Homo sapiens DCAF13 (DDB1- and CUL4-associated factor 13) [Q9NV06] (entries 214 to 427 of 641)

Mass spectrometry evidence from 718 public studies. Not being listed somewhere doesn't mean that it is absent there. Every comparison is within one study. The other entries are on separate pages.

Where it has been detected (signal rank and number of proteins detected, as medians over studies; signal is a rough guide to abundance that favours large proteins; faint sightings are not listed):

A375R cells	no. 2400 of 5600 (1 study)
Huh7 cells	no. 2700 of 7400 (9 studies, middle half 2100 to 3000)
RD cells (Homo sapiens with Enterovirus A71)	no. 1600 of 2600 (1 study)
transplanted colon organoids	no. 2200 of 4700 (1 study)
N/TERT keratinocytes	no. 2200 of 4700 (1 study)
SET-2 cells	no. 2500 of 5900 (1 study)
neural progenitor cells	no. 2800 of 7300 (3 studies, 2600 to 2900)
H1299 cells	no. 2500 of 5900 (2 studies, 2400 to 2600)
liver sinusoidal endothelial cells	no. 2700 of 6800 (1 study)
MM6 cells	no. 2500 of 5900 (1 study)
MOLT-16 cells	no. 1900 of 3400 (1 study)
HUVEC-CS cells	no. 2500 of 5900 (1 study)
OCI-AML3 cells	no. 2200 of 4300 (3 studies, 1600 to 2300)
A549-ACE2 cells (Homo sapiens with Severe acute respiratory syndrome coronavirus 2)	no. 2500 of 5700 (3 studies, 1900 to 2900)
T cells	no. 2100 of 4000 (3 studies, 1600 to 2600)
143B cells	no. 2200 of 4500 (1 study)
Burkitt lymphoma tumor	no. 2300 of 4900 (1 study)
MDA-MB-468 cells	no. 2700 of 6700 (3 studies, 2300 to 4000)
CCRF-CEM cells	no. 2000 of 3600 (1 study)
Panc 10.05 cells	no. 2400 of 5500 (1 study)
RPMI-8226 cells	no. 2600 of 6200 (2 studies, 2500 to 2700)
patient-derived tumoroids	no. 2700 of 6600 (1 study)
A549-ACE2 cells (Homo sapiens with Severe acute respiratory syndrome-related coronavirus)	no. 2500 of 5700 (1 study)
HMy2.C1R cells	no. 2900 of 7700 (1 study)
retinal pigment epithelium	no. 2800 of 7100 (1 study)
Calu-3 cells (Homo sapiens with Severe acute respiratory syndrome coronavirus 2)	no. 2900 of 7400 (3 studies, 2400 to 3400)
AML cells	no. 2600 of 6000 (3 studies, 1500 to 3300)
Huh7 cells (Homo sapiens with SARS coronavirus)	no. 2700 of 6500 (1 study)
MOLT-4 cells	no. 2500 of 5600 (2 studies, 1700 to 3300)
prostate tumor orthograft (Homo sapiens with Mus musculus)	no. 1800 of 3000 (1 study)
SW1990 cells	no. 2800 of 7000 (1 study)
PEER cells	no. 2000 of 3400 (1 study)
leukemic stem/progenitor cells	no. 3000 of 7800 (1 study)
GAMG cells	no. 2800 of 7000 (2 studies, 2400 to 3300)
Caco-2 cells (Homo sapiens with Severe acute respiratory syndrome coronavirus 2)	no. 2400 of 4900 (3 studies, 2200 to 3000)
Patu-T cells	no. 1800 of 2800 (1 study)
ARPE-19 cells	no. 3100 of 8300 (1 study)
HEK293 Flp-In cells	no. 3100 of 8400 (1 study)
cardiac organoids	no. 2800 of 6600 (1 study)
BT-474 cells	no. 2600 of 5600 (3 studies, 1900 to 3000)
SCC13 cells	no. 2300 of 4400 (1 study)
NCI-H2030 cells	no. 2600 of 5600 (2 studies, 2500 to 2700)
A549-ACE2 cells	no. 2600 of 5700 (3 studies, 1900 to 2700)
T-REx-293 cells	no. 2900 of 7100 (2 studies, 2600 to 3300)
Calu-3 cells	no. 3000 of 7400 (2 studies, 2600 to 3400)
Caki-1 cells	no. 2000 of 3400 (1 study)
Mono-Mac-6 cells	no. 2700 of 6000 (1 study)
skin tumor	no. 2800 of 6500 (1 study)
neurons	no. 2700 of 5800 (1 study)
SK-HEP-1 cells	no. 2100 of 3600 (1 study)
iPSC-derived neuronal cells	no. 3100 of 7600 (1 study)
CHME3 cells	no. 2200 of 3800 (1 study)
OVSAHO cells	no. 2500 of 5000 (1 study)
Hs 578T cells	no. 2700 of 5600 (2 studies, 2400 to 3000)
iPSC-derived myoblasts	no. 2700 of 5700 (1 study)
NCI-H1975 cells	no. 3200 of 7900 (1 study)
VCaP cells	no. 2800 of 6300 (2 studies, 2400 to 3300)
Merkel cell carcinoma xenograft tumor (Homo sapiens with Mus musculus)	no. 3700 of 11000 (1 study)
bone marrow plasma cells	no. 2800 of 5900 (1 study)
brain endothelial cells	no. 3300 of 8500 (1 study)
C3A cells	no. 2100 of 3400 (1 study)
SW48 cells	no. 2100 of 3400 (1 study)
KM12L4a cells	no. 2700 of 5600 (1 study)
HSB-2 cells	no. 2100 of 3300 (1 study)
imBMEP-A cells	no. 2100 of 3500 (1 study)
colon organoids	no. 3100 of 7500 (1 study)
cancer-associated fibroblasts	no. 3000 of 6700 (2 studies, 2600 to 3300)
SKOV3-IP1 cells	no. 2900 of 6300 (1 study)
MelJuSo cells	no. 2600 of 5000 (2 studies, 2300 to 2900)
MM.1S cells	no. 2900 of 6400 (6 studies, 2700 to 3900)
brain organoids (Homo sapiens with Oropouche virus)	no. 2700 of 5200 (1 study)
double-positive cells	no. 2800 of 5800 (1 study)
mesangial cells	no. 3100 of 6800 (1 study)
22Rv1 cells	no. 2800 of 5600 (6 studies, 2200 to 4000)
iPSC-derived neurons	no. 3200 of 7500 (4 studies, 2500 to 4800)
SUP-T1 cells	no. 2100 of 3100 (1 study)
Caco-2 cells	no. 3100 of 6800 (3 studies, 2300 to 3800)
ML-2 cells	no. 2900 of 5800 (1 study)
OCI cells	no. 2000 of 2900 (1 study)
HEL cells	no. 2800 of 5500 (1 study)
NB4 cells	no. 2600 of 4900 (2 studies, 2600 to 2700)
HK-2 cells	no. 2600 of 4600 (2 studies, 2500 to 2600)
GP2d cells	no. 3000 of 6200 (1 study)
aortic endothelial cells	no. 3500 of 8600 (1 study)
CD34+ hematopoietic stem/progenitor cells	no. 3100 of 7000 (1 study)
kidney tubular epithelial cells	no. 3600 of 9200 (1 study)
A-498 cells	no. 2800 of 5300 (2 studies, 2000 to 3500)
MDA-MB-231-LM2 cells	no. 2800 of 5600 (1 study)
WPMY-1 cells	no. 2100 of 3100 (1 study)
NT2-D1 cells	no. 2600 of 4800 (1 study)
brain microvascular endothelial cells	no. 2700 of 5100 (4 studies, 2400 to 3900)
NCI-H1650 cells	no. 2200 of 3300 (1 study)
U1 cells (Homo sapiens with Human immunodeficiency virus 1)	no. 3000 of 6400 (1 study)
KM12C cells	no. 3100 of 6800 (1 study)
germinal vesicle oocytes	no. 3000 of 6000 (1 study)
MFM223 and MDA-MB-231 cells	no. 3200 of 6900 (1 study)
DKFZ-BT40 cells	no. 2900 of 5600 (1 study)
KURAMOCHI cells	no. 2700 of 5100 (1 study)
HFF-1 cells (Homo sapiens with Human betaherpesvirus 5)	no. 2700 of 5100 (1 study)
HPB-ALL cells	no. 2200 of 3200 (1 study)
ChiPS4 cells	no. 2400 of 3900 (1 study)
HEK293T cells (Homo sapiens with Severe acute respiratory syndrome coronavirus 2)	no. 2800 of 5200 (1 study)
SK-MEL-239 cells	no. 2600 of 4700 (1 study)
Ramos cells	no. 2600 of 4500 (5 studies, 1600 to 2600)
AMO-1 cells	no. 2400 of 3900 (2 studies, 1600 to 3200)
low-grade serous ovarian carcinoma cell lines	no. 2900 of 5500 (1 study)
SCC-25 cells	no. 2200 of 3300 (1 study)
NCI-H292 cells	no. 3000 of 6000 (1 study)
CuFi-5 cells	no. 2400 of 3700 (1 study)
SK-N-SH cells	no. 2200 of 3300 (1 study)
Flp-In 293 cells	no. 3400 of 7700 (1 study)
breast	no. 3000 of 5900 (1 study)
peripheral blood leukocytes	no. 2500 of 4100 (1 study)
keratinocytes	no. 2600 of 4600 (2 studies, 2500 to 2800)
OVCAR-8 cells	no. 3100 of 6300 (2 studies, 2800 to 3500)
cervical squamous cell carcinoma cells	no. 3100 of 6300 (1 study)
SK-OV-3 cells	no. 2700 of 4800 (3 studies, 2600 to 3000)
T47D cells	no. 3000 of 5700 (4 studies, 2700 to 3800)
SW480 and SW620 cells	no. 2400 of 3700 (1 study)
HFFF2 cells (Homo sapiens with Human betaherpesvirus 5)	no. 3300 of 6800 (1 study)
skin fibroblasts	no. 3400 of 7300 (2 studies, 3000 to 3800)
HBEC3-KT cells	no. 2700 of 4600 (1 study)
AGS cells	no. 3200 of 6400 (2 studies, 3100 to 3300)
iPSC-derived midbrain progenitor cells	no. 3300 of 6700 (1 study)
CD8+ CAR-T cells	no. 3200 of 6400 (1 study)
foreskin fibroblasts	no. 3500 of 7200 (1 study)
Capan-2 cells	no. 2900 of 4900 (1 study)
iPSC-derived neural cells	no. 3700 of 8300 (1 study)
C-28/I2 cells	no. 2500 of 3800 (1 study)
urothelial tumoroids	no. 2500 of 3800 (1 study)
EGI-1 cells	no. 3100 of 5800 (1 study)
induced neurons	no. 3600 of 7600 (3 studies, 2600 to 3600)
HSMM-C3 cells	no. 2600 of 4100 (1 study)
CaOV3 cells	no. 2900 of 5000 (1 study)
kidney endothelial cells	no. 3800 of 8500 (1 study)
TT cells	no. 3700 of 8100 (1 study)
endothelial colony forming cells	no. 3800 of 8300 (1 study)
cerebral organoids	no. 3300 of 6500 (4 studies, 2300 to 4600)
THP-1 macrophages	no. 3100 of 5600 (4 studies, 2600 to 4200)
EA.hy926 cells	no. 3700 of 7900 (2 studies, 3400 to 4000)
esophagus	no. 3200 of 5900 (2 studies, 2900 to 3600)
peripheral blood leukemia cells	no. 3200 of 5600 (3 studies, 2700 to 3500)
glioma stem cells	no. 3900 of 8500 (2 studies, 3300 to 4500)
LM2 cells	no. 3600 of 7400 (1 study)
HUVEC	no. 3700 of 7500 (4 studies, 3300 to 4000)
AML blasts	no. 3200 of 5800 (2 studies, 3000 to 3400)
limbal epithelial stem cells	no. 2700 of 4100 (1 study)
lung endothelial cells	no. 3900 of 8500 (1 study)
CD4+CCR6+ T cells	no. 3000 of 5000 (1 study)
A1847 cells	no. 2800 of 4400 (1 study)
HFFF-TERT fibroblasts (Homo sapiens with human cytomegalovirus)	no. 3300 of 5800 (1 study)
organotypic epidermis	no. 3500 of 6700 (1 study)
cardiac endothelial cells	no. 4000 of 8400 (1 study)
BT40 cells	no. 3000 of 4600 (1 study)
fibroblasts (Homo sapiens with human cytomegalovirus)	no. 3500 of 6600 (1 study)
2-cell embryo	no. 3400 of 6100 (1 study)
Ewing sarcoma cells	no. 3700 of 7300 (1 study)
cholangiocytes	no. 3800 of 7500 (1 study)
HCT-15 cells	no. 3200 of 5400 (1 study)
lung	no. 4400 of 9800 (2 studies, 3900 to 4900)
DKFZ-BT66 cells	no. 3400 of 5700 (1 study)
lentoid bodies	no. 4200 of 8700 (1 study)
iPSC-derived endothelial cells	no. 3700 of 6700 (1 study)
Ishikawa cells	no. 3700 of 6800 (1 study)
dermal fibroblasts	no. 3500 of 6200 (4 studies, 2600 to 5000)
lymphoma cell lines	no. 4300 of 9100 (1 study)
bronchial epithelial cells	no. 3300 of 5500 (1 study)
kidney	no. 3600 of 6400 (1 study)
SK-N-SH cells (Homo sapiens with Severe acute respiratory syndrome coronavirus 2)	no. 3100 of 4600 (1 study)
LM3 cells	no. 3300 of 5300 (1 study)
LNCaP cells	no. 3700 of 6400 (4 studies, 2100 to 4100)
AC16 cells (Homo sapiens with Severe acute respiratory syndrome coronavirus 2)	no. 3000 of 4400 (1 study)
iPSC-derived cardioids	no. 3100 of 4600 (1 study)
KM12SM cells	no. 3800 of 6700 (1 study)
mesenchymal stem cells	no. 3800 of 6900 (2 studies, 3500 to 4200)
liver endothelial cells	no. 4200 of 8400 (1 study)
blood outgrowth endothelial cells	no. 4200 of 8300 (1 study)
hepatic stellate cells	no. 3700 of 6400 (1 study)
iPSC-derived astrocytes (Homo sapiens with JC polyomavirus)	no. 4100 of 7600 (1 study)
iPSC-derived astrocytes	no. 3900 of 6900 (2 studies, 3600 to 4100)
colorectal tumor	no. 4700 of 10000 (1 study)
metastatic pancreatic ductal adenocarcinoma tumor	no. 4000 of 7000 (1 study)
PNT1A cells	no. 3500 of 5300 (1 study)
LGG275 astrocytoma cells	no. 3500 of 5300 (1 study)
skin organoid epidermis	no. 4100 of 7100 (1 study)
iPSC-derived macrophages	no. 4700 of 9100 (1 study)
peripheral blood AML blasts	no. 3700 of 5500 (1 study)
COR-L24 cells	no. 4600 of 8500 (1 study)
cultured adipocytes	no. 3800 of 6000 (1 study)
cortical organoids	no. 3900 of 6100 (1 study)
NCI-H660 cells	no. 4900 of 9500 (1 study)
SCaBER cells	no. 3700 of 5400 (1 study)
aortic smooth muscle cells	no. 3600 of 5300 (1 study)
OECM-1 cells	no. 4100 of 6700 (1 study)
HFFF2 cells	no. 4200 of 6700 (1 study)
melanoma cells	no. 4400 of 7400 (1 study)
HFF-1 cells	no. 4400 of 7200 (2 studies, 3300 to 5400)
LNCaP AI cells	no. 4300 of 6700 (1 study)
valve interstitial cells	no. 4600 of 7600 (1 study)
prostate cancer organoids	no. 4400 of 7100 (1 study)
medulloblastoma	no. 4700 of 7700 (2 studies, 4600 to 4900)
peripheral blood mononuclear cells	no. 4300 of 6300 (1 study)
medulloblastoma tumor	no. 5000 of 8300 (1 study)
head and neck squamous cell carcinoma tumor	no. 5500 of 9200 (1 study)
THP-1 macrophages (Homo sapiens with Vaccinia virus)	no. 4900 of 7200 (1 study)
ovarian tumor	no. 5200 of 8100 (2 studies, 4300 to 6100)
microglia	no. 5000 of 7200 (1 study)
iPSC-derived dopaminergic neurons	no. 6000 of 8800 (1 study)

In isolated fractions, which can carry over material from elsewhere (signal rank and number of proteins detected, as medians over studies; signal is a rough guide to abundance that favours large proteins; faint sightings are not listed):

HEK293 cells, chromatin	no. 260 of 4500 (1 study)
HCT116 cells, nucleoli	no. 120 of 970 (1 study)
H1299 cells, nuclear inclusions	no. 320 of 3300 (1 study)
HEK293 cells, Sarkosyl-soluble fraction	no. 500 of 3300 (1 study)
SU-DHL-5 cells, chromatin	no. 520 of 3400 (1 study)
Huh7 cells, nucleus	no. 590 of 4200 (1 study)